## Zinc finger FYVE domain-containing protein 16 (ZFYVE16) in Homo sapiens (entries 1 to 248 of 497)

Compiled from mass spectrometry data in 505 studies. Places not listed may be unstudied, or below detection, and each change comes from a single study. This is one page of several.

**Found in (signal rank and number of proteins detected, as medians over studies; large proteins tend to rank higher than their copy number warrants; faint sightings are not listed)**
  K029A cells | #140 of 6600 (1 study)
  ovarian clear cell carcinoma cells | #800 of 6100 (1 study)
  LM2 cells | #960 of 7400 (1 study)
  fibroblasts (Homo sapiens with Murine respirovirus) | #980 of 7300 (1 study)
  OMM2.5 cells | #710 of 3400 (1 study)
  SK-MEL-239 cells | #860 of 4700 (1 study)
  SK-MEL-28 cells | #1400 of 11000 (1 study)
  MEL202 R625G-DEG cells | #1200 of 7900 (1 study)
  pleura | #1000 of 5500 (1 study)
  soleus muscle | #1200 of 5800 (1 study)
  SNU-C5 cells (Homo sapiens with Escherichia coli) | #1500 of 9100 (1 study)
  iPSC-derived retinal pigment epithelium | #1400 of 7600 (1 study)
  SNU-C5 cells | #1400 of 8000 (1 study)
  A-498 cells | #1400 of 7400 (1 study)
  MNT-1 cells | #1200 of 5800 (2 studies, 300 to 2100)
  HFFF-TERT fibroblasts (Homo sapiens with human cytomegalovirus) | #1400 of 5800 (1 study)
  fibroblasts | #1500 of 7300 (3 studies, 1000 to 4700)
  1BR3-hTERT cells | #1600 of 7400 (1 study)
  urothelial cells (Homo sapiens with BK polyomavirus) | #1600 of 7500 (1 study)
  cultured breast cell line | #1500 of 6900 (1 study)
  THP-1 macrophages (Homo sapiens with Vaccinia virus) | #1600 of 7200 (1 study)
  cervical squamous cell carcinoma cells | #1500 of 6300 (1 study)
  A549 cells (Homo sapiens with Simian adenovirus Y25 with Severe acute respiratory syndrome coronavirus 2) | #1500 of 6400 (1 study)
  renal proximal tubular epithelial cells (Homo sapiens with BK polyomavirus) | #1700 of 7500 (1 study)
  urothelial cells | #1700 of 7500 (1 study)
  monocyte-derived macrophages | #1300 of 4300 (7 studies, 490 to 2400)
  fibroblasts (Homo sapiens with human cytomegalovirus) | #1700 of 6600 (1 study)
  renal proximal tubular epithelial cells | #1900 of 7500 (1 study)
  mesangial cells | #1900 of 6800 (1 study)
  tumor | #1800 of 6200 (1 study)
  bone marrow mesenchymal stem cells | #2000 of 7100 (1 study)
  HFFF2 cells (Homo sapiens with Human betaherpesvirus 5) | #1900 of 6800 (1 study)
  NALM-6 cells | #2100 of 8100 (1 study)
  iPSC-derived macrophages | #1700 of 5300 (3 studies, 1400 to 2900)
  macrophages | #1500 of 3900 (1 study)
  BT-20 cells | #2200 of 8100 (1 study)
  NCI-H1568 cells | #2100 of 7200 (1 study)
  A673 cells | #2000 of 6300 (1 study)
  mesenchymal stem cells | #2100 of 6900 (2 studies, 1800 to 2400)
  HFFF-TERT fibroblasts (Homo sapiens with Human betaherpesvirus 5) | #2200 of 7000 (2 studies, 1800 to 2600)
  foreskin fibroblasts | #2200 of 7200 (1 study)
  HFFF-TERT fibroblasts (Homo sapiens with Vaccinia virus) | #2200 of 6900 (2 studies, 1800 to 2700)
  mammary xenograft tumor (Homo sapiens with Mus musculus) | #2400 of 8100 (1 study)
  Flp-In T-REx 293 cells | #2500 of 8300 (1 study)
  induced neurons | #2400 of 7800 (2 studies, 950 to 3800)
  giant cell tumor of bone cells | #2300 of 7000 (1 study)
  HFFF-TERT fibroblasts | #2300 of 6900 (2 studies, 1800 to 2700)
  dermal microvascular endothelial cells | #2200 of 6700 (2 studies, 1900 to 2600)
  synovial membrane | #2300 of 7000 (1 study)
  MCF7 and T47D cells | #2400 of 7400 (1 study)
  92-1 cells | #1500 of 2900 (1 study)
  fibroblasts (Homo sapiens with Human betaherpesvirus 5) | #2300 of 6900 (1 study)
  MDA-MB-468 cells | #2300 of 6700 (3 studies, 2100 to 3000)
  TIG-3 cells | #2300 of 6700 (1 study)
  T-REx-293 cells | #2400 of 7100 (2 studies, 2000 to 2800)
  head and neck squamous cell carcinoma tumor | #2800 of 9200 (1 study)
  OMM2.3 cells | #1700 of 3300 (1 study)
  Flp-In 293 cells | #2500 of 7700 (1 study)
  OCI-Ly1 cells | #2600 of 7900 (1 study)
  retinal pigment epithelium | #2500 of 7100 (1 study)
  osteosarcoma cells | #2500 of 7100 (1 study)
  heart left ventricle | #2400 of 6800 (2 studies, 1900 to 2900)
  HaCaT cells (Homo sapiens with Human alphaherpesvirus 1) | #2300 of 5800 (1 study)
  MFM223 and MDA-MB-231 cells | #2500 of 6900 (1 study)
  placenta barrier model | #2500 of 7000 (1 study)
  RC-K8 cells | #2700 of 7800 (1 study)
  brain organoids (Homo sapiens with Oropouche virus) | #2200 of 5200 (1 study)
  SW620 cells | #2500 of 6800 (3 studies, 1700 to 3900)
  embryoid bodies | #2600 of 7200 (1 study)
  HFFF2 cells | #2600 of 6700 (1 study)
  OV81.2 cells | #2700 of 7200 (1 study)
  ARPE-19 cells | #2900 of 8300 (1 study)
  HUVEC-CS cells | #2500 of 5900 (1 study)
  BT-549 cells | #2800 of 7200 (2 studies, 2500 to 3000)
  white matter | #2700 of 6900 (1 study)
  osteoblasts | #2700 of 7100 (1 study)
  LS180 cells | #3400 of 11000 (1 study)
  Ishikawa cells | #2700 of 6800 (1 study)
  circulating osteoprogenitor cells | #1700 of 2900 (1 study)
  MIA PaCa-2 cells | #2600 of 6500 (6 studies, 1300 to 3200)
  cholangiocytes | #2900 of 7500 (1 study)
  cancer-associated fibroblasts | #2700 of 6700 (2 studies, 2200 to 3300)
  Hep3B2.1-7 cells | #2700 of 6600 (1 study)
  OVCAR-8 cells | #2700 of 6300 (2 studies, 1500 to 3800)
  SKOV3-IP1 cells | #2600 of 6300 (1 study)
  BxPC-3 cells | #2000 of 3400 (2 studies)
  SK-MEL-2 cells | #2800 of 6600 (1 study)
  MelJuSo cells | #2800 of 6700 (1 study)
  microglia | #2900 of 7200 (1 study)
  pancreatic neuroendocrine neoplasm | #2900 of 7000 (1 study)
  451Lu cells | #2200 of 4000 (1 study)
  cancer cell lines | #2900 of 6900 (2 studies, 2500 to 3200)
  kidney tubular epithelial cells | #3300 of 9200 (1 study)
  KM12 cells | #2300 of 4300 (1 study)
  CHME3 cells | #2200 of 3800 (1 study)
  HCT116 cells | #3000 of 7200 (13 studies, middle half 2800 to 4000)
  MRC-5 cells (Homo sapiens with Simian adenovirus Y25 with Severe acute respiratory syndrome coronavirus 2) | #2700 of 5900 (1 study)
  BLM cells | #3100 of 7700 (1 study)
  A549 cells | #3000 of 7300 (16 studies, middle half 2400 to 3800)
  Hs 578T cells | #2600 of 5500 (1 study)
  lentoid bodies | #3300 of 8700 (1 study)
  A549-ACE2 cells (Homo sapiens with Severe acute respiratory syndrome coronavirus 2) | #2500 of 5200 (3 studies, 1700 to 3200)
  RCC4 cells | #2800 of 6300 (1 study)
  MRC-5 cells | #2700 of 5900 (1 study)
  THP-1 macrophages | #2600 of 5200 (4 studies, 1400 to 3600)
  HEK293 cells | #3000 of 7100 (29 studies, middle half 1900 to 3600)
  skin fibroblasts | #2500 of 4900 (4 studies, 940 to 3300)
  GP2d cells | #2800 of 6200 (1 study)
  A549 cells (Homo sapiens with Influenza A virus) | #3300 of 8600 (3 studies, 2900 to 4000)
  OV231 cells | #3100 of 7200 (1 study)
  blood neutrophils | #2400 of 4300 (4 studies, 2100 to 2800)
  NCI-H1975 cells | #3200 of 7900 (1 study)
  A431 cells | #3300 of 8000 (2 studies, 2900 to 3600)
  SK-MEL-147 cells | #3300 of 8000 (1 study)
  pancreatic duct-like organoids | #2600 of 5000 (2 studies, 2200 to 3000)
  testis | #2800 of 5700 (1 study)
  OECM-1 cells | #3000 of 6700 (1 study)
  HEK293A cells | #2400 of 4400 (1 study)
  PEO1 cells | #2900 of 6300 (1 study)
  SCC13 cells | #2500 of 4400 (1 study)
  MCF-7 cells | #3100 of 7000 (14 studies, middle half 2200 to 4000)
  A549 cells (Homo sapiens with Influenza B virus) | #2700 of 5300 (1 study)
  ERα-CALUX cells | #2600 of 4700 (1 study)
  dermal fibroblasts | #2900 of 5800 (6 studies, 870 to 4800)
  Ewing sarcoma cells | #3200 of 7300 (1 study)
  SUM159PT cells | #3000 of 6400 (3 studies, 2500 to 3600)
  HPAC cells | #2900 of 6100 (1 study)
  PANC-1 cells | #3200 of 7200 (4 studies, 2000 to 3500)
  WM239A cells | #3200 of 7200 (1 study)
  A549-ACE2 cells (Homo sapiens with Severe acute respiratory syndrome-related coronavirus) | #2600 of 4800 (1 study)
  293T cells | #3300 of 7600 (1 study)
  22Rv1 cells | #3100 of 6600 (2 studies, 2100 to 4100)
  glioblastoma cells | #3600 of 8700 (2 studies, 3500 to 3600)
  hTERT RPE-1 cells | #3400 of 7800 (2 studies, 2200 to 4600)
  293T cells (Homo sapiens with Severe acute respiratory syndrome coronavirus 2) | #3400 of 7600 (1 study)
  SNU-387 cells | #3100 of 6300 (2 studies, 2200 to 3900)
  pancreatic tumor | #3500 of 8200 (2 studies, 2600 to 4400)
  A1847 cells | #2600 of 4400 (1 study)
  UPMD2 cells | #2200 of 3200 (1 study)
  SK-OV-3 cells | #2600 of 4400 (2 studies, 1800 to 3300)
  valve interstitial cells | #3400 of 7600 (1 study)
  prostate cancer cells | #3800 of 9600 (1 study)
  HEK293T cells | #3100 of 6400 (25 studies, middle half 2000 to 3800)
  A549-ACE2 cells | #2800 of 5100 (3 studies, 2000 to 3100)
  MDA-MB-231 cells | #3100 of 6200 (17 studies, middle half 2800 to 3700)
  iPSC-derived neural cells | #3600 of 8300 (1 study)
  KM12L4a cells | #2900 of 5600 (1 study)
  QBI-293 cells | #3300 of 7000 (1 study)
  melanoma | #3400 of 7400 (2 studies, 2400 to 4400)
  T47D cells | #3300 of 6900 (1 study)
  embryonic stem cells | #3800 of 9000 (3 studies, 2900 to 4000)
  BeWo b30 cells | #2500 of 4000 (1 study)
  LX-2 cells | #3400 of 7300 (2 studies, 2800 to 4000)
  HT-1080 cells | #3700 of 8500 (2 studies, 3300 to 4100)
  COR-L24 cells | #3700 of 8500 (1 study)
  iPSC-derived microglia | #3300 of 6700 (2 studies, 2000 to 4600)
  1321N1 cells | #4200 of 11000 (1 study)
  D283 Med cells | #4000 of 9600 (1 study)
  OVCAR-3 cells | #3800 of 8700 (2 studies, 3000 to 4500)
  trophoblast stem cells | #2900 of 5200 (2 studies, 2300 to 3600)
  cerebral organoids | #3400 of 6800 (3 studies, 1300 to 3500)
  HEK293 Flp-In cells | #3700 of 8400 (1 study)
  HCCLM3 cells | #3100 of 5800 (1 study)
  HMC3 cells | #3700 of 8100 (2 studies, 2200 to 5100)
  N/TERT-1 keratinocytes | #3400 of 6900 (1 study)
  A549-hACE2 cells | #3400 of 6700 (1 study)
  RKO cells | #3300 of 6500 (6 studies, 1800 to 4000)
  A549-hACE2 cells (Homo sapiens with Severe acute respiratory syndrome coronavirus 2) | #3400 of 6700 (1 study)
  SaOS-2 cells | #3400 of 7000 (1 study)
  Huh7 cells (Homo sapiens with Severe acute respiratory syndrome coronavirus 2) | #3600 of 7600 (1 study)
  DU145 cells | #3300 of 6200 (2 studies, 3000 to 3500)
  tonsil | #2900 of 5000 (1 study)
  U251 cells | #3100 of 5700 (2 studies, 2300 to 3900)
  SW480 cells | #3800 of 8200 (4 studies, 1600 to 5300)
  colorectal cancer organoids | #3300 of 6400 (1 study)
  liver | #3400 of 6700 (2 studies, 3300 to 3600)
  dental pulp stem cells | #2800 of 4400 (1 study)
  lung | #3900 of 8800 (3 studies, 3100 to 5500)
  mature monocyte-derived dendritic cells (Homo sapiens with human herpesvirus 1) | #2600 of 3800 (1 study)
  SNU-423 cells | #3400 of 6600 (1 study)
  synovial fibroblasts | #3300 of 6000 (1 study)
  RPTEC/TERT1 cells | #2700 of 4000 (1 study)
  GSC456 glioblastoma stem cells | #3600 of 7000 (1 study)
  HL-60 cells | #3300 of 5900 (1 study)
  SEM cells | #3900 of 8100 (1 study)
  K562 cells | #3600 of 7100 (13 studies, middle half 2500 to 4500)
  mammary epithelial and breast cancer cell lines | #2800 of 4300 (1 study)
  T24 cells | #3300 of 5700 (3 studies, 710 to 4700)
  AC16 cells | #3500 of 6500 (2 studies, 3200 to 3700)
  neutrophils | #3000 of 5000 (1 study)
  luminal progenitor cells | #3300 of 5800 (1 study)
  THP-1 cells | #3500 of 6500 (2 studies, 3400 to 3600)
  Panc 10.05 cells | #3200 of 5500 (1 study)
  GAMG cells | #3600 of 7000 (2 studies, 3500 to 3700)
  H1299 cells | #3800 of 7500 (2 studies, 3700 to 3800)
  AML cells | #3300 of 5800 (2 studies, 3300 to 3400)
  right atrium | #3200 of 5200 (2 studies, 2900 to 3500)
  metastatic pancreatic ductal adenocarcinoma tumor | #3700 of 7000 (1 study)
  SU.86.86 cells | #3900 of 7900 (1 study)
  SW1990 cells | #3700 of 7000 (1 study)
  Huh7 cells (Homo sapiens with SARS coronavirus) | #3600 of 6500 (1 study)
  MD55A3 cells | #3900 of 7700 (1 study)
  bronchial epithelial cells (Homo sapiens with Severe acute respiratory syndrome coronavirus 2) | #3300 of 5400 (1 study)
  HT-29 cells | #4100 of 8300 (4 studies, 2600 to 5600)
  myotubes | #3100 of 4800 (1 study)
  pancreatic stellate cells | #2900 of 4200 (1 study)
  UM-UC-3 cells | #3200 of 5200 (1 study)
  NCI-H2030 cells | #3600 of 6200 (1 study)
  A2780 cells | #3900 of 7600 (2 studies, 3800 to 4000)
  neural progenitor cells | #3900 of 7500 (2 studies, 3800 to 4100)
  HepG2 cells | #4000 of 7800 (11 studies, middle half 3400 to 4500)
  colon cancer cells | #3600 of 6100 (1 study)
  SW1463 cells | #4200 of 8600 (1 study)
  AC16 cells (Homo sapiens with Severe acute respiratory syndrome coronavirus 2) | #3000 of 4400 (1 study)
  HEK293T cells (Homo sapiens with Severe acute respiratory syndrome coronavirus 2) | #3300 of 5200 (1 study)
  U937 cells | #3800 of 6800 (2 studies, 3200 to 4400)
  PNT1A cells | #3300 of 5300 (1 study)
  LNCaP AI cells | #3800 of 6700 (1 study)
  HAP1 cells | #4000 of 7600 (5 studies, 3400 to 5800)
  A375 cells | #4000 of 7400 (6 studies, 2700 to 4600)
  bronchial epithelial cells | #3400 of 5500 (1 study)
  LNCaP cells | #3700 of 6300 (5 studies, 2100 to 4600)
  Huh7 cells | #4000 of 7500 (8 studies, middle half 3600 to 4300)
  bronchial epithelial cells (Homo sapiens with Severe acute respiratory syndrome-related coronavirus) | #3400 of 5400 (1 study)
  TT cells | #4200 of 8100 (1 study)
  DKFZ-BT66 cells | #3600 of 5700 (1 study)
  Caco-2 cells | #4000 of 7100 (2 studies, 3700 to 4200)
  pancreatic cancer cells | #4000 of 7000 (2 studies, 3800 to 4100)
  iPSC-derived neuronal cells | #4100 of 7600 (1 study)
  granulosa cells | #3400 of 5200 (2 studies, 3100 to 3700)
  H460 cells | #3900 of 6500 (1 study)
  BJ-5ta cells | #3800 of 6400 (1 study)
  left atrium | #3500 of 5300 (1 study)
  choroid plexus organoids | #3800 of 6300 (1 study)
  kidney cortex | #3800 of 6200 (1 study)
  SH-SY5Y cells | #4500 of 8600 (8 studies, middle half 3800 to 4700)
  A549 cells (Homo sapiens with Human adenovirus C serotype 5) | #3600 of 5600 (1 study)
  JJN-3 cells | #4400 of 8400 (1 study)
  hepatic stellate cells | #3900 of 6400 (1 study)
  kidney | #3900 of 6400 (1 study)
  AsPC-1 cells | #4000 of 6700 (1 study)
  lymphoma cell lines | #4600 of 9100 (1 study)
  NCI-H929 cells | #4500 of 8500 (1 study)
  DAOY cells | #4100 of 7000 (1 study)
  umbilical vein endothelial cells | #4000 of 6500 (1 study)
  bone marrow mesenchymal stromal cells | #3800 of 5800 (1 study)
  Caco-2 cells (Homo sapiens with Severe acute respiratory syndrome coronavirus 2) | #4200 of 7400 (1 study)
  SCaBER cells | #3600 of 5400 (1 study)